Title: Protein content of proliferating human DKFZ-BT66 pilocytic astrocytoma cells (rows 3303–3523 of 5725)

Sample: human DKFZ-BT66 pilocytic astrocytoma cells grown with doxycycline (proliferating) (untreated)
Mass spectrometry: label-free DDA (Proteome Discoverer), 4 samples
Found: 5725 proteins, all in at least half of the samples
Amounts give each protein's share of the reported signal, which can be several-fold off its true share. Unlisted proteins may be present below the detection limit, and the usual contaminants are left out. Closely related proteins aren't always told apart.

U3 small nucleolar RNA-interacting protein 2 (RRP9): 13 ppm; Cyclin-dependent kinase 5 (CDK5): 13 ppm; Peptidyl-prolyl cis-trans isomerase FKBP7 (FKBP7): 13 ppm; Zinc finger protein 428 (ZNF428): 13 ppm; Monoglyceride lipase (MGLL): 13 ppm; Protein FAM91A1 (FAM91A1): 13 ppm; CCR4-NOT transcription complex subunit 9 (CNOT9): 13 ppm; RNA-binding protein 26 (RBM26): 13 ppm; TBC1 domain family member 13 (TBC1D13): 13 ppm; Cytochrome c oxidase assembly factor 4 homolog, mitochondrial (COA4): 13 ppm; Conserved oligomeric Golgi complex subunit 3 (COG3): 13 ppm; MYND-type zinc finger-containing chromatin reader ZMYND8 (ZMYND8): 13 ppm; Osteoclast-stimulating factor 1 (OSTF1): 13 ppm; DnaJ homolog subfamily B member 14 (DNAJB14): 13 ppm; Heat shock factor protein 1 (HSF1): 13 ppm; BET1 homolog (BET1): 13 ppm; Mitochondrial inner membrane m-AAA protease component paraplegin (SPG7): 13 ppm; Chromatin assembly factor 1 subunit B (CHAF1B): 13 ppm.
RAB11-binding protein RELCH (RELCH): 13 ppm; Protein PRRC2B (PRRC2B): 13 ppm; GTP-binding protein 4 (GTPBP4): 13 ppm; HLA class I histocompatibility antigen, alpha chain F (HLA-F): 13 ppm; Signal-induced proliferation-associated protein 1 (SIPA1): 13 ppm; Alpha-endosulfine (ENSA): 13 ppm; 2-iminobutanoate/2-iminopropanoate deaminase (RIDA): 13 ppm; N-acetylgalactosamine-6-sulfatase (GALNS): 13 ppm; Leucine-rich repeat and WD repeat-containing protein 1 (LRWD1): 12 ppm; Nuclease EXOG, mitochondrial (EXOG): 12 ppm; Activating transcription factor 7-interacting protein 1 (ATF7IP): 12 ppm; V-type proton ATPase subunit S1 (ATP6AP1): 12 ppm; Tapasin-related protein (TAPBPL): 12 ppm; Small ribosomal subunit protein uS10m (MRPS10): 12 ppm; DnaJ homolog subfamily B member 12 (DNAJB12): 12 ppm; CUGBP Elav-like family member 2 (CELF2): 12 ppm; Syntaxin-5 (STX5): 12 ppm; Signal transducing adapter molecule 2 (STAM2): 12 ppm.
EH domain-binding protein 1-like protein 1 (EHBP1L1): 12 ppm; Transmembrane protein 245 (TMEM245): 12 ppm; Vitamin K epoxide reductase complex subunit 1-like protein 1 (VKORC1L1): 12 ppm; Histone-lysine N-methyltransferase EHMT2 (EHMT2): 12 ppm; Pleckstrin homology domain-containing family A member 4 (PLEKHA4): 12 ppm; RNA-binding motif, single-stranded-interacting protein 1 (RBMS1): 12 ppm; DNA polymerase delta subunit 3 (POLD3): 12 ppm; Keratin, type I cytoskeletal 19 (KRT19): 12 ppm; Phosphatidylinositol 4-phosphate 5-kinase type-1 alpha (PIP5K1A): 12 ppm; Condensin complex subunit 2 (NCAPH): 12 ppm; tRNA (34-2'-O)-methyltransferase regulator WDR6 (WDR6): 12 ppm; Large ribosomal subunit protein mL65 (MRPS30): 12 ppm; ARF GTPase-activating protein GIT1 (GIT1): 12 ppm; Chromatin assembly factor 1 subunit A (CHAF1A): 12 ppm; Glycosyltransferase 8 domain-containing protein 1 (GLT8D1): 12 ppm; Heat shock 70 kDa protein 14 (HSPA14): 12 ppm; Ubiquilin-2 (UBQLN2): 12 ppm; Chondroitin sulfate synthase 2 (CHPF): 12 ppm.
SH3 domain-containing protein 19 (SH3D19): 12 ppm; Tether containing UBX domain for GLUT4 (ASPSCR1): 12 ppm; Craniofacial development protein 1 (CFDP1): 12 ppm; Methylosome subunit pICln (CLNS1A): 12 ppm; DDB1- and CUL4-associated factor 13 (DCAF13): 12 ppm; Squalene synthase (FDFT1): 12 ppm; CB1 cannabinoid receptor-interacting protein 1 (CNRIP1): 12 ppm; Spliceosome-associated protein CWC27 homolog (CWC27): 12 ppm; Armadillo repeat-containing protein 6 (ARMC6): 12 ppm; Cleavage and polyadenylation specificity factor subunit 4 (CPSF4): 12 ppm; Protein kinase C and casein kinase substrate in neurons protein 3 (PACSIN3): 12 ppm; Ran-binding protein 10 (RANBP10): 12 ppm; Uridine-cytidine kinase 2 (UCK2): 12 ppm; Mitotic-spindle organizing protein 2B (MZT2B): 12 ppm; Hyccin (HYCC1): 12 ppm; Syntaxin-6 (STX6): 12 ppm; RAF proto-oncogene serine/threonine-protein kinase (RAF1): 12 ppm; Protein mono-ADP-ribosyltransferase PARP9 (PARP9): 12 ppm.
Protein capicua homolog (CIC): 12 ppm; Dynein light chain 2, cytoplasmic (DYNLL2): 12 ppm; PHD finger protein 6 (PHF6): 12 ppm; Collectin-12 (COLEC12): 12 ppm; Splicing regulatory glutamine/lysine-rich protein 1 (SREK1): 12 ppm; BAH and coiled-coil domain-containing protein 1 (BAHCC1): 12 ppm; Dolichol-phosphate mannosyltransferase subunit 3 (DPM3): 12 ppm; ATP-dependent RNA helicase DDX51 (DDX51): 12 ppm; DET1- and DDB1-associated protein 1 (DDA1): 12 ppm; Coiled-coil domain-containing protein 22 (CCDC22): 12 ppm; E3 ubiquitin-protein ligase CHIP (STUB1): 12 ppm; Lipid droplet-regulating VLDL assembly factor AUP1 (AUP1): 12 ppm; Protein sprouty homolog 4 (SPRY4): 12 ppm; DNA primase large subunit (PRIM2): 12 ppm; Biorientation of chromosomes in cell division protein 1-like 1 (BOD1L1): 12 ppm; Anaphase-promoting complex subunit 7 (ANAPC7): 12 ppm; Ninjurin-1 (NINJ1): 12 ppm; Coiled-coil domain-containing protein 9 (CCDC9): 12 ppm.
Ubiquitin-conjugating enzyme E2 C (UBE2C): 12 ppm; Translational activator of cytochrome c oxidase 1 (TACO1): 12 ppm; Transcription factor 20 (TCF20): 12 ppm; Ribosome-recycling factor, mitochondrial (MRRF): 12 ppm; Nuclear receptor corepressor 2 (NCOR2): 12 ppm; Transcription factor JunB (JUNB): 12 ppm; GTPase KRas (KRAS): 12 ppm; Receptor-type tyrosine-protein phosphatase kappa (PTPRK): 12 ppm; NOP protein chaperone 1 (NOPCHAP1): 12 ppm; Bcl-2 homologous antagonist/killer (BAK1): 12 ppm; EGF-like repeat and discoidin I-like domain-containing protein 3 (EDIL3): 12 ppm; Probable helicase senataxin (SETX): 12 ppm; TBC1 domain family member 10B (TBC1D10B): 12 ppm; Translin-associated protein X (TSNAX): 12 ppm; Glutathione S-transferase Mu 2 (GSTM2): 11 ppm; Pyrroline-5-carboxylate reductase 3 (PYCR3): 11 ppm; N-alpha-acetyltransferase 25, NatB auxiliary subunit (NAA25): 11 ppm; Thiol S-methyltransferase TMT1A (TMT1A): 11 ppm.
Charged multivesicular body protein 6 (CHMP6): 11 ppm; Small ribosomal subunit protein uS9m (MRPS9): 11 ppm; Ubiquitin carboxyl-terminal hydrolase isozyme L3 (UCHL3): 11 ppm; Charged multivesicular body protein 1a (CHMP1A): 11 ppm; RalA-binding protein 1 (RALBP1): 11 ppm; EKC/KEOPS complex subunit TPRKB (TPRKB): 11 ppm; S-adenosylmethionine-dependent nucleotide dehydratase RSAD2 (RSAD2): 11 ppm; Ataxin-2 (ATXN2): 11 ppm; Mitochondrial import inner membrane translocase subunit Tim8 B (TIMM8B): 11 ppm; Mannosyl-oligosaccharide 1,2-alpha-mannosidase IB (MAN1A2): 11 ppm; Dual specificity protein phosphatase 23 (DUSP23): 11 ppm; Sideroflexin-4 (SFXN4): 11 ppm; Neurocalcin-delta (NCALD): 11 ppm; Ribosomal RNA processing protein 1 homolog B (RRP1B): 11 ppm; Caveolin-2 (CAV2): 11 ppm; Receptor-type tyrosine-protein phosphatase F (PTPRF): 11 ppm; Pre-mRNA-splicing factor RBM22 (RBM22): 11 ppm; Derlin-2 (DERL2): 11 ppm.
Methylmalonyl-CoA epimerase, mitochondrial (MCEE): 11 ppm; D-glutamate cyclase, mitochondrial (DGLUCY): 11 ppm; Gap junction alpha-1 protein (GJA1): 11 ppm; Very long chain fatty acid elongase 1 (ELOVL1): 11 ppm; Transmembrane protein 209 (TMEM209): 11 ppm; V-type proton ATPase 116 kDa subunit a 2 (ATP6V0A2): 11 ppm; Galectin-8 (LGALS8): 11 ppm; NudC domain-containing protein 2 (NUDCD2): 11 ppm; NF-kappa-B essential modulator (IKBKG): 11 ppm; Polyhomeotic-like protein 2 (PHC2): 11 ppm; DnaJ homolog subfamily B member 2 (DNAJB2): 11 ppm; UPF0669 protein C6orf120 (C6orf120): 11 ppm; BLOC-2 complex member HPS6 (HPS6): 11 ppm; Branched-chain-amino-acid aminotransferase, cytosolic (BCAT1): 11 ppm; Wolframin (WFS1): 11 ppm; Ubiquitin-associated protein 2 (UBAP2): 11 ppm; Armadillo repeat-containing protein 8 (ARMC8): 11 ppm; Junctional adhesion molecule C (JAM3): 11 ppm.
Zinc finger protein with KRAB and SCAN domains 1 (ZKSCAN1): 11 ppm; Microtubule-associated protein RP/EB family member 3 (MAPRE3): 11 ppm; Mothers against decapentaplegic homolog 3 (SMAD3): 11 ppm; Crooked neck-like protein 1 (CRNKL1): 11 ppm; Ubiquitin carboxyl-terminal hydrolase 24 (USP24): 11 ppm; BAG family molecular chaperone regulator 1 (BAG1): 11 ppm; Delta-1-pyrroline-5-carboxylate dehydrogenase, mitochondrial (ALDH4A1): 11 ppm; Enolase-phosphatase E1 (ENOPH1): 11 ppm; Ribosome biogenesis protein NSA2 homolog (NSA2): 11 ppm; Stromal interaction molecule 1 (STIM1): 11 ppm; RNA demethylase ALKBH5 (ALKBH5): 11 ppm; Mediator of RNA polymerase II transcription subunit 1 (MED1): 11 ppm; Putative RNA-binding protein 15B (RBM15B): 11 ppm; Protein MGARP (MGARP): 11 ppm; V-type proton ATPase subunit F (ATP6V1F): 11 ppm; Protein TASOR 2 (TASOR2): 11 ppm; Versican core protein (VCAN): 11 ppm; Cyclin-Y (CCNY): 11 ppm.
Protein HGH1 homolog (HGH1): 11 ppm; ATP-dependent RNA helicase DHX29 (DHX29): 11 ppm; Phosphatidylserine synthase 2 (PTDSS2): 11 ppm; Developmentally-regulated GTP-binding protein 2 (DRG2): 11 ppm; A-kinase anchor protein 8 (AKAP8): 11 ppm; Rho family-interacting cell polarization regulator 1 (RIPOR1): 11 ppm; Nuclear factor 1 X-type (NFIX): 11 ppm; Leukocyte elastase inhibitor (SERPINB1): 11 ppm; Calcium uptake protein 2, mitochondrial (MICU2): 11 ppm; DNA polymerase alpha catalytic subunit (POLA1): 11 ppm; ADP-ribosylation factor-binding protein GGA1 (GGA1): 11 ppm; Proton-coupled zinc antiporter SLC30A1 (SLC30A1): 11 ppm; Histone-lysine N-methyltransferase SETD2 (SETD2): 11 ppm; Hsp70-binding protein 1 (HSPBP1): 11 ppm; Tumor protein D52 (TPD52): 11 ppm; Protein KRI1 homolog (KRI1): 11 ppm; Tyrosine-protein phosphatase non-receptor type 2 (PTPN2): 11 ppm; Zinc finger ZZ-type and EF-hand domain-containing protein 1 (ZZEF1): 11 ppm.
Methylthioribulose-1-phosphate dehydratase (APIP): 11 ppm; Neurogranin (NRGN): 11 ppm; E3 ubiquitin-protein ligase TRIM47 (TRIM47): 11 ppm; Importin-11 (IPO11): 11 ppm; Beta-galactosidase-1-like protein 2 (GLB1L2): 11 ppm; Mucosa-associated lymphoid tissue lymphoma translocation protein 1 (MALT1): 11 ppm; N-myc-interactor (NMI): 11 ppm; Poly(ADP-ribose) glycohydrolase (PARG): 11 ppm; TELO2-interacting protein 1 homolog (TTI1): 11 ppm; Large ribosomal subunit protein bL28m (MRPL28): 11 ppm; CapZ-interacting protein (RCSD1): 11 ppm; Protein polybromo-1 (PBRM1): 11 ppm; Bleomycin hydrolase (BLMH): 11 ppm; Peroxisome biogenesis factor 2 (PEX2): 11 ppm; Ribosome quality control complex subunit TCF25 (TCF25): 11 ppm; HLA class I histocompatibility antigen, alpha chain E (HLA-E): 11 ppm; Intraflagellar transport protein 25 homolog (IFT25): 11 ppm; Signal peptide peptidase-like 2A (SPPL2A): 11 ppm.
C-X-C motif chemokine 5 (CXCL5): 11 ppm; Uncharacterized protein C1orf198 (C1orf198): 11 ppm; Formylglycine-generating enzyme (SUMF1): 11 ppm; Arpin (ARPIN): 11 ppm; DNA-directed RNA polymerase I subunit RPA1 (POLR1A): 11 ppm; FAD synthase (FLAD1): 11 ppm; 2-hydroxyacyl-CoA lyase 1 (HACL1): 10 ppm; Mediator of RNA polymerase II transcription subunit 17 (MED17): 10 ppm; Diphosphoinositol polyphosphate phosphohydrolase 1 (NUDT3): 10 ppm; Rho GTPase-activating protein 21 (ARHGAP21): 10 ppm; Evolutionarily conserved signaling intermediate in Toll pathway, mitochondrial (ECSIT): 10 ppm; Transmembrane and ubiquitin-like domain-containing protein 1 (TMUB1): 10 ppm; Condensin-2 complex subunit G2 (NCAPG2): 10 ppm; Leucine zipper transcription factor-like protein 1 (LZTFL1): 10 ppm; Copper homeostasis protein cutC homolog (CUTC): 10 ppm; Ubiquitin-like modifier-activating enzyme 7 (UBA7): 10 ppm; pre-rRNA 2'-O-ribose RNA methyltransferase FTSJ3 (FTSJ3): 10 ppm; Synaptosomal-associated protein 29 (SNAP29): 10 ppm.
Ubiquitin/ISG15-conjugating enzyme E2 L6 (UBE2L6): 10 ppm; GDNF family receptor alpha-1 (GFRA1): 10 ppm; Ras-related GTP-binding protein C (RRAGC): 10 ppm; COMM domain-containing protein 9 (COMMD9): 10 ppm; Putative phospholipase B-like 2 (PLBD2): 10 ppm.